Title: Negative-mode metabolite profile of sting-nematode-infested roots of African bermudagrass line AB39

The tolerant African bermudagrass (Cynodon transvaalensis) line AB39 was inoculated with the sting nematode Belonolaimus longicaudatus, a major ectoparasitic pest of turfgrass, and grown in sand in a greenhouse for about three months. Rinsed, freeze-dried roots were then analysed by untargeted reversed-phase LC-MS in negative ion mode.

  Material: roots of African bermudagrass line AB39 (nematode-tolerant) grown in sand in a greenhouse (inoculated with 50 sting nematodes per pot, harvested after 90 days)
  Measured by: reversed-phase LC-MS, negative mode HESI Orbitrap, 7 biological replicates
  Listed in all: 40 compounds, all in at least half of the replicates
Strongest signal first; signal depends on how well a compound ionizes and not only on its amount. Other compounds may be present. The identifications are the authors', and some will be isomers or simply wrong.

Citric acid; Malic acid; Disaccharide; Benzoic acid; Aspartic acid; Hexose; Linoleic acid; Asparagine; Succinic acid; Gluconic acid or Gulonolactone; 6-Phosphogluconic acid; Glucuronic acid or Glucuronolactone or Galacturonic acid; 2,4-Dihydroxyacetophenone; Quinic acid; Glyceraldehyde; Glycolic acid; Inosine; Pyroglutamic acid or 4-Oxoproline; Glyceraldehyde or Lactic acid; Uridine; Glucaric acid; Adenine; Glyceric acid.
Guanosine; 3-(4-Hydroxyphenyl)lactic acid; Tartaric acid; Malonic acid; Raffinose; 3-Hydroxyphenylacetic acid; 2-Phosphoglyceric acid; 2-Oxoglutaric acid; 3,4-Dihydroxyphenylacetic acid; 2,5-Dihydroxybenzoic acid; Pentose; Fumaric acid; ADP; Protocatechuic acid; Cysteic acid; Ferulic acid; 2,3-Dihydroxybenzoic acid.

Citric acid is the dominant signal, with malic acid and a disaccharide, probably sucrose, next. Several annotations are isomer groups that cannot be resolved by mass and retention alone.